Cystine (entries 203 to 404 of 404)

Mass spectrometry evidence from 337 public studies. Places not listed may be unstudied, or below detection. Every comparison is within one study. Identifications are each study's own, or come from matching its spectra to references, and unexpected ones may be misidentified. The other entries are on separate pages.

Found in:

• extensor digitorum longus muscle (Mus musculus)  1 study
• soleus muscle (Mus musculus)  1 study
• lung tumor-derived cell lines (Mus musculus)  1 study
• brain (Mus musculus)  1 study
• small cell lung cancer cells (Mus musculus)  1 study
• splenic Tfh cells (Mus musculus)  1 study
• cortex (Mus musculus)  1 study
• leaf (Oryza sativa)  1 study
• infected red blood cells (Plasmodium falciparum)  1 study
• leaf (Populus tremula x Populus tremuloides)  1 study
• duodenum (Rattus norvegicus)  1 study
• ileum (Rattus norvegicus)  1 study
• placenta (Rattus norvegicus)  1 study
• kidney cortex (Rattus norvegicus)  1 study
• kidney outer medulla (Rattus norvegicus)  1 study
• urine (Rattus norvegicus)  1 study
• amniotic fluid (Rattus norvegicus)  1 study
• heart (Rattus norvegicus)  1 study
• right ventricle (Rattus norvegicus)  1 study
• hippocampus (Rattus norvegicus)  1 study
• hypothalamus (Rattus norvegicus)  1 study
• skeletal muscle (vastus lateralis) (Rattus norvegicus)  1 study
• kidney (Rattus norvegicus)  1 study
• colon (Rattus norvegicus)  1 study
• spleen (Rattus norvegicus)  1 study
• ovary (Rattus norvegicus)  1 study
• small intestine (Rattus norvegicus)  1 study
• white adipose tissue (Rattus norvegicus)  1 study
• vena cava (Rattus norvegicus)  1 study
• cerebrospinal fluid (Rattus norvegicus)  1 study
• adult female worms (Schistosoma mansoni)  1 study
• ovary (Solanum lycopersicum)  1 study
• blood plasma (Sorex araneus)  1 study
• edible part (Spinacia oleracea)  1 study
• liver (Sus scrofa)  1 study
• cultured cells (Synechococcus elongatus)  1 study
• cultured cells (Synechocystis sp. PCC 6803)  1 study
• blood plasma (Tamiasciurus hudsonicus)  1 study
• cultured cells (Trypanosoma brucei brucei)  1 study
• whole tadpole (Xenopus tropicalis)  1 study
• small intestine contents (microbial community with Mus musculus)  1 study
• feces (microbial community)  1 study
• feces (microbial community with Mus musculus)  1 study
• feces (microbial community with Canis lupus familiaris)  1 study
• feces (microbial community with Homo sapiens)  1 study
• seawater (microbial community)  1 study

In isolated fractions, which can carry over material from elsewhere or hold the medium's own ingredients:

• culture medium (Mus musculus)  3 studies
• cultured cells, culture medium (Eggerthella lenta)  1 study
• breast milk, fat fraction (Homo sapiens)  1 study
• breast milk, skim fraction (Homo sapiens)  1 study
• HT-29 cells, culture medium (Homo sapiens)  1 study
• Caco-2 cells, culture medium (Homo sapiens)  1 study
• cardiac fibroblasts, culture medium (Homo sapiens)  1 study
• BT-474 cells, culture medium (Homo sapiens)  1 study
• culture medium (Homo sapiens)  1 study
• CAR-T cells, culture medium (Homo sapiens)  1 study
• erythrocyte culture medium, culture medium (Homo sapiens)  1 study
• erythrocyte culture medium, culture medium (Homo sapiens with Babesia divergens)  1 study
• neural progenitor cells, culture medium (Homo sapiens)  1 study
• C2C12 myotubes, culture medium (Mus musculus)  1 study
• HL-1 cells, culture medium (Mus musculus)  1 study
• HEC-1-A cells, culture medium (Streptococcus pyogenes with Homo sapiens)  1 study
• culture medium (microbial community with Mus musculus)  1 study
• reactor water, culture medium (microbial community)  1 study

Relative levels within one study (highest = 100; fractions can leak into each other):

• Canis lupus familiaris: duodenum 100, ileum 34, colon 1, rectum 1
• Mus musculus: hypothalamus 100, midbrain 96, thalamus 88, cerebellum 85, down to hippocampus 39

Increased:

• 8 Gy irradiation vs not irradiated, saline-infused, in blood plasma of mice: 2.6-fold (n=4)
• 11 Gy irradiation vs not irradiated, saline-infused, in blood plasma of mice: 2.8-fold (n=4)
• 7 Gy irradiation vs not irradiated, iron-loaded, in blood plasma of mice: 1.9-fold (n=5)
• 8 Gy irradiation vs not irradiated, iron-loaded, in blood plasma of mice: 2-fold (n=5)
• 11 Gy irradiation vs not irradiated, iron-loaded, in blood plasma of mice: 2-fold (n=5)
• septic shock with gram-negative bloodstream infection vs ICU controls, in blood plasma of adult intensive care unit patients: 1.7-fold (n=21)
• ketogenic diet vs standard diet, in blood plasma of AOM/DSS colorectal cancer model mice with a humanized gut microbiome: 1.9-fold (n=7)
• E. lenta AB12n2 colonization vs germ-free, in serum of gnotobiotic male C57BL/6J mice: 1.9-fold (n=4)
• LPS + IFN-gamma (18 h) vs untreated, in wild-type cells, in bone marrow-derived macrophages from mice: 6.3-fold (n=4)
• LPS + IFN-gamma (18 h) vs untreated, in Hif1a knockout cells, in bone marrow-derived macrophages from mice: 6.7-fold (n=4)
• LPS (24 h) vs untreated, in wild type, in mouse bone marrow-derived macrophages: 2.7-fold (n=5)
• LPS priming and ATP stimulation vs untreated, in bone marrow-derived macrophages from mice, cultured with L929-conditioned medium: 3.1-fold (n=4)
• bleomycin (1 week) vs saline, in bronchoalveolar lavage fluid of adult male C57BL/6 mice: 4-fold (n=6)
• bleomycin (2 weeks) vs saline, in bronchoalveolar lavage fluid of adult male C57BL/6 mice: 3.6-fold (n=6)
• bleomycin (4 weeks) vs saline, in bronchoalveolar lavage fluid of adult male C57BL/6 mice: 3.3-fold (n=6)
• 0.05 µM rotenone vs untreated (24 h), in human BT-474 breast cancer cells: 3.5-fold (n=3)
• 0.1 µM rotenone vs untreated (24 h), in human BT-474 breast cancer cells: 3.4-fold (n=3)
• 1 µM rotenone vs untreated (24 h), in human BT-474 breast cancer cells: 5.4-fold (n=3)
• 2 µM rotenone vs untreated (24 h), in human BT-474 breast cancer cells: 3-fold (n=3); this study has 3 more such comparisons
• 5 µM Fasnall vs vehicle, in human BT-474 breast cancer cells: 7.1-fold (n=3)
• 10 µM Fasnall vs vehicle, in human BT-474 breast cancer cells: 15-fold (n=3)
• 20 µM Fasnall vs vehicle, in human BT-474 breast cancer cells: 12-fold (n=3)
• 40 µM Fasnall vs vehicle, in human BT-474 breast cancer cells: 38-fold (n=3)
• 5 uM Fasnall vs untreated, in human BT-474 breast cancer cells (intracellular metabolites): 7.5-fold (n=3)
• 40 uM Fasnall vs untreated, in human BT-474 breast cancer cells (intracellular metabolites): 18-fold (n=3)
• 40 uM Fasnall plus 5 mM dimethylmalonate vs 40 uM Fasnall alone, in human BT-474 breast cancer cells (intracellular metabolites): 2.5-fold (n=3)
• Fbxo7 LacZ/LacZ mutant vs wild type, both activated for 48 h, in CD4+ T cells isolated from spleens of Fbxo7 LacZ mice and activated in culture with anti-CD3 and anti-CD28: 2.6-fold (n=6)
• G6pd knockout vs G6pd control, in activated splenic naive CD8+ T cells from male C57BL/6J mice, cultured with anti-CD3, anti-CD28 and IL-2 for 24 h: 15-fold (n=3)
• Pgd knockout vs Pgd flox/flox control, in activated splenic CD8+ T cells from mice, cultured 24 h with anti-CD3, anti-CD28 and IL-2: 3-fold (n=3)
• DSS colitis (1.5% DSS for 5 days) vs control, in cecal contents of C57BL/6 mice: 21-fold (n=5)
• amoxicillin vs vehicle, in luminal contents of the cecum of C57BL/6 mice: 10-fold (n=6)
• embryonic (E14.5) CSF vs adult female CSF, both fresh, in fresh cerebrospinal fluid of CD-1 mice vs fresh cerebrospinal fluid of adult CD-1 mice: 4-fold (n=4)
• embryonic (E14.5) CSF vs adult male CSF, both fresh, in fresh cerebrospinal fluid of CD-1 mice vs fresh cerebrospinal fluid of adult CD-1 mice: 2.8-fold (n=4)
• embryonic (E14.5) CSF vs adult female CSF, both frozen, in frozen cerebrospinal fluid of CD-1 mice vs frozen cerebrospinal fluid of adult CD-1 mice: 15-fold (n=4)
• embryonic (E14.5) CSF vs adult male CSF, both frozen, in frozen cerebrospinal fluid of CD-1 mice vs frozen cerebrospinal fluid of adult CD-1 mice: 3.4-fold (n=4)
• amoxicillin vs vehicle, in luminal contents of the colon of C57BL/6 mice: 7-fold (n=5)
• 6 h (1 pm, near light peak) vs 0 h (7 am, light onset) of sinusoidal light-dark cycle, in insoluble polymer (protein) amino acids from Synechocystis sp. PCC 6803 cells grown in photobioreactors: 2.8-fold (n=3)
• GSH1 deletion vs wild type, in Saccharomyces cerevisiae cells grown in synthetic complete medium: quantified only in gsh1 deletion (n=5)
• Pten knockout vs wild type, in mouse embryonic fibroblasts: 5.9-fold (n=3)
• SHIN1 (48 h) vs vehicle, in lineage-depleted erythroid progenitor cells from E14.5 mouse fetal liver, expanded in culture: 3-fold (n=3)
• clindamycin with placebo (days 26-28) vs baseline, in feces of healthy adult domestic shorthair cats: 2.8-fold (n=8)
• clindamycin with placebo (end of 21-day treatment) vs baseline, in feces of healthy adult domestic shorthair research cats: 7.6-fold (n=4)
• clindamycin with synbiotic (end of 21-day treatment) vs baseline, in feces of healthy adult domestic shorthair research cats: 3.9-fold (n=7)
• Crohn's disease vs non-IBD controls, in human stool samples: 3.4-fold (n=56)
• ulcerative colitis vs non-IBD controls, in human stool samples: 2.4-fold (n=56)
• Fh1 knockout vs Fh1fl/fl, both with non-targeting siRNA, in mouse Fh1-/- kidney-derived cell clones CL1 and CL19 vs mouse Fh1fl/fl kidney-derived cells: 3-fold (n=5)
• muscle insulin receptor knockout vs control, both saline-treated, in gastrocnemius muscle of mice: 1.9-fold (n=5)
• muscle insulin receptor and IGF-1 receptor double knockout vs control, both saline-treated, in gastrocnemius muscle of mice: 1.7-fold (n=6)
• mdx vs C57BL10 control, both sedentary, in gastrocnemius muscle of adult male mice: 1.8-fold (n=5)
• CKi (8 h) vs untreated, in cultured human glioblastoma cells: 8.5-fold (n=3)
• CHCHD10 S55L mutant vs wild type at 125 days, in heart tissue of mice: 4.8-fold (n=6)
• CHCHD10 S55L mutant vs wild type at 225 days, in heart tissue of mice: 5.1-fold (n=5)
• MLN0128 (10x IC50, 2.5 h) vs untreated, in MACS-purified trophozoite-stage Plasmodium falciparum 3D7-infected human red blood cells: 2.8-fold (n=3)
• ZY19489 (10x IC50, 2.5 h) vs no drug, in MACS-purified trophozoite-stage Plasmodium falciparum 3D7 infected red blood cells: 4.7-fold (n=3)
• 100 nM folic acid vs 2,000 nM folic acid (6 days), in human K562 cells cultured in RPMI: 1.5-fold (n=4)
• SHIN1 (1.25 uM, 48 h) vs vehicle, both in 2000 nM folic acid, in human K562 cells: 4.4-fold (n=3)
• GF109203X (5 µM, 6 days) vs vehicle, both in 2000 nM folic acid, in human K562 cells: 1.8-fold (n=4)
• ndufs2-/- vs wild type, in whole 7-day-old zebrafish larvae: quantified only in ndufs2 mutant (n=3)
• drought for 14 days vs well-watered, wild type, in rosette leaves of 3-week-old Arabidopsis thaliana Col-0 (DR5 line) plants: 2.3-fold (n=5)
• drought for 14 days vs well-watered, hda6 mutant, in rosette leaves of 3-week-old Arabidopsis thaliana Col-0 (DR5 line) plants: 2.6-fold (n=4)
• hyperoxia (>95% O2) vs room air, saline-treated, in lungs of adult female C57BL/6 mice: 22-fold (n=3)
• hyperoxia (>95% O2) vs room air, saline-treated, in lungs of adult male C57BL/6 mice: 4.1-fold (n=3)
• AICAR (500 nM) vs vehicle, both in 2000 nM folic acid, in mouse erythroleukemia (MEL) cells: 4.8-fold (n=3)
• SHIN1 (1.25 uM) vs vehicle, both in 2000 nM folic acid, in mouse erythroleukemia (MEL) cells: 3.1-fold (n=3)
• 100 nM folic acid for 1 day vs 2,000 nM folic acid, in mouse erythroleukemia (MEL) cells in culture: 2.2-fold (n=4)
• GF109203X vs vehicle, both at 100 nM folic acid, in mouse erythroleukemia (MEL) cells: 2.6-fold (n=4)
• LCT-MCT ketogenic diet vs control diet, in WM3311 human melanoma xenograft tumors in mice: 5.7-fold (n=9)
• 4 °C with agitation vs 22 °C with agitation, day 7 of storage, in donated human platelet concentrates in plasma: 2.4-fold (n=8)
• 4 °C with agitation vs 22 °C with agitation, day 14 of storage, in donated human platelet concentrates in plasma: 1.7-fold (n=8)
• 4 °C without agitation vs 22 °C with agitation, day 7 of storage, in donated human platelet concentrates in plasma: 2.2-fold (n=8)
• 4 °C without agitation vs 22 °C with agitation, day 14 of storage, in donated human platelet concentrates in plasma: 2.1-fold (n=8)
• 10 Gy irradiation vs not irradiated, after saline infusion, in red blood cells of mice: 2.3-fold (n=4)
• 11 Gy irradiation vs not irradiated, after saline infusion, in red blood cells of mice: 2-fold (n=4)
• 11 Gy irradiation vs not irradiated, after iron dextran infusion, in red blood cells of mice: 1.7-fold (n=5)
• Babesia divergens infection vs uninfected, in human A+ erythrocyte cultures (pellets): 4.5-fold (n=5)
• muscle insulin receptor and IGF-1 receptor double knockout vs control, in skeletal muscle of mice: 1.7-fold (n=6)
• cysteine-rich diet vs purified control diet, in small intestine of adult mice: 11-fold (n=7)
• ASCL1-high neuroendocrine floaters vs ASCL1-low non-neuroendocrine stickers, in small cell lung cancer cells derived from Rb1/Trp53 floxed (RP) mouse tumours: 8-fold (n=10)
• 7 Gy irradiation vs not irradiated, both saline-infused, in spleen of mice: 2.6-fold (n=4)
• 9 Gy irradiation vs not irradiated, both saline-infused, in spleen of mice: 2.4-fold (n=4)
• 10 Gy irradiation vs not irradiated, both saline-infused, in spleen of mice: 2.1-fold (n=4)
• 11 Gy irradiation vs not irradiated, both saline-infused, in spleen of mice: 2.1-fold (n=4); this study has 4 more such comparisons
• obesity vs normal weight, in urine of girls: 1.7-fold (n=7)
• cholelithiasis with Liver-Gallbladder Damp-Heat syndrome vs healthy, in urine of adults with cholelithiasis vs urine of adults: 1.9-fold (n=28)
• fasting for 4 hours vs fed ad libitum, in whole Caenorhabditis elegans worms: 3.8-fold (n=3)
• males vs females, both 5 days old, in whole adult Drosophila sechellia flies: 3.5-fold (n=3)
• PLX4720 (8 µM, 24 h) vs DMSO, in human WM88 melanoma cells (BRAF-mutated, PLX4720-sensitive): quantified only in WM88 PLX4720 (n=5)

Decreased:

• 1 mM alpha-ketoglutarate vs vehicle (methyl acetate), in human 8988T pancreatic cancer cells: 3.3-fold (n=3)
• 1 mM dimethyl-alpha-ketoglutarate vs vehicle (methyl acetate), in human 8988T pancreatic cancer cells: 4.3-fold (n=3)
• ascorbate vs no ascorbate (24 h), in unpaired adult female Schistosoma mansoni worms cultured in vitro: 2.2-fold (n=5)
• long-chain triglyceride ketogenic diet vs control diet, in plasma of mice bearing A375 human melanoma xenografts: 1.9-fold (n=11)
• long-chain triglyceride ketogenic diet vs control diet, in plasma of mice bearing WM47 human melanoma xenografts: 1.7-fold (n=7)
• high-fat diet for 10 weeks vs chow diet, both in adult mice, in blood plasma of male C57BL/6 mice: 2.4-fold (n=10)
• metronidazole vs untreated, in serum of C57BL/6J mice bearing orthotopic PDAC tumors: 2.6-fold (n=5)
• IL-4 (20 ng/ml, 16 h) vs untreated, in wild-type, in bone marrow-derived macrophages from C57BL/6J mice: 16-fold (n=4)
• 5 uM TVB-2640 vs untreated, in human BT-474 breast cancer cells: 2.6-fold (n=3)
• 500 nM GSK2194069 vs vehicle control, in human BT-474 breast cancer cells: 1.6-fold (n=3)
• Th17 conditions vs no added cytokines, wild type, in in vitro differentiated CD4+ T cells from wild-type C57BL/6 mice: 2-fold (n=3)
• streptomycin treatment vs untreated, in cecal contents of adult C57BL/6 mice: 3.8-fold (n=4)
• conventional microbiota vs germ-free, in cecal contents of adult male Swiss Webster mice: 3.8-fold (n=3)
• fiber-rich vs fiber-free diet, both germ-free, in cecal contents of germ-free BALB/c mice: 1.9-fold (n=4)
• fiber-rich vs fiber-free diet, both colonized with 14SM, in cecal contents of BALB/c mice colonized with a 14-member synthetic human gut microbiota: 17-fold (n=4)
• 14SM colonization vs germ-free, both on fiber-free diet, in cecal contents of BALB/c mice colonized with a 14-member synthetic human gut microbiota vs cecal contents of germ-free BALB/c mice: 4-fold (n=4)
• 14SM colonization vs germ-free, both on fiber-rich diet, in cecal contents of BALB/c mice colonized with a 14-member synthetic human gut microbiota vs cecal contents of germ-free BALB/c mice: 35-fold (n=4)
• Fragile X syndrome vs typically developing, in postmortem cortex of adult human males: 2.1-fold (n=6)
• MIPS15 (1 µM, 5 h) vs DMSO, in cultured bloodstream-form Trypanosoma brucei brucei strain 427 cells: 2.3-fold (n=4)
• codY mutant vs wild type, 6 h, in Staphylococcus aureus UAMS-1 cells grown in TSB with 14 mM glucose: 2.1-fold (n=3)
• medium after 48 h of activated T cell culture vs blank medium at 48 h, in culture medium conditioned by activated mouse OT-I CD8+ T cells vs cell culture medium without cells, incubated for 48 h: 1.7-fold (n=3)
• amoxicillin vs vehicle, in luminal contents of the distal small intestine of C57BL/6 mice: 19-fold (n=6)
• SHIN1 plus inosine vs SHIN1 alone (48 h), in lineage-depleted erythroid progenitor cells from E14.5 mouse fetal liver, expanded in culture: 2.3-fold (n=3)
• Bacteroides acidifaciens colonization vs germ-free, in feces of germ-free C57BL/6 mice: 140-fold (n=4)
• Clostridia consortium colonization vs germ-free, in feces of germ-free C57BL/6 mice: 150-fold (n=4)
• Escherichia coli colonization vs germ-free, in feces of germ-free C57BL/6 mice: 10-fold (n=3)
• conventional microbiota vs germ-free, in feces of adult male Swiss Webster mice: 21-fold (n=3)
• Bacteroides thetaiotaomicron mono-colonization vs germ-free, in feces of adult male Swiss Webster mice: 4.3-fold (n=4)
• Clostridium sporogenes mono-colonization vs germ-free, in feces of adult male Swiss Webster mice: 2.1-fold (n=4)
• young (5-6 months) vs old (26 months), both untreated, in hearts of 5-6-month-old C57BL/6 mice vs hearts of 26-month-old C57BL/6 mice: 2.1-fold (n=10)
• nephron progenitor Tsc1 knockout vs wild type, both vehicle, in kidneys of newborn (P0) mice: 2-fold (n=7)
• 24-month-old vs 3-month-old, in kidney of male C57BL/6NCrl mice: 1.9-fold (n=7)
• cecal ligation and puncture sepsis (24 h) vs sham, both given 12C-serine, in kidney of adult mice: 2.7-fold (n=4)
• p38 gamma knockdown vs scrambled control, in human MDA-MB-231 breast cancer cells: 1.9-fold (n=10)
• 100 nM vs 2000 nM folic acid, both with vehicle, in mouse erythroleukemia (MEL) cells: 1.8-fold (n=4)
• adaptation to 25 uM cystine for 4 weeks vs control, in human MiaPaCa-2 pancreatic cancer cells: 6.4-fold (n=3)
• amoxicillin vs vehicle, in luminal contents of the mid small intestine of C57BL/6 mice: 8.5-fold (n=6)
• idiopathic pulmonary arterial hypertension vs control, in primary human pulmonary artery smooth muscle cells grown in culture: 3-fold (n=5)
• melanized pupae vs red-eye pupae, in whole pupae of the alfalfa leafcutting bee Megachile rotundata: 14-fold (n=20)
• BCS with CuCl2 rescue vs BCS alone, in human SEM leukemia cells: 1.5-fold (n=3)
• 12 h vs 2 min after shift from high CO2 to ambient air, cytGLYK line, in shoots of 2-week-old Arabidopsis thaliana Col plants grown under high CO2: 1.8-fold (n=3)
• conventional microbiota vs germ-free, in urine of adult male Swiss Webster mice: 2.7-fold (n=3)
• cows with metritis vs matched cows without metritis, on the day of metritis diagnosis, in uterine fluid of Holstein dairy cows: 2.2-fold (n=52)

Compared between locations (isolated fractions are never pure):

• portal vein plasma vs cardiac plasma, both on chow diet, in Mus musculus blood plasma: 1.5-fold lower (n=8)
• colon vs ileum, in intestinal contents of healthy adult dogs: 56-fold lower (n=6)
• ileum vs duodenum, in intestinal contents of healthy adult dogs: 3.7-fold lower (n=6)
• kidney vs liver, in Mus musculus: quantified only in kidney (n=3)
• liver vs kidney, in Mus musculus: quantified only in kidney (n=3)
• tumor interstitial fluid vs plasma, in Mus musculus: 2.6-fold lower (n=14)